APZ42_033050 – Carboxylic ester hydrolase in Daphnia magna

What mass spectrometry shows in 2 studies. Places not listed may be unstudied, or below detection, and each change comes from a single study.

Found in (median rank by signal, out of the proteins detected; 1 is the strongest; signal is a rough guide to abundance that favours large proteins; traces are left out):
• gut — rank 360 of 5000 (1 study)
• whole organism — rank 790 of 2300 (1 study)
• whole body — rank 1500 of 4400 (1 study)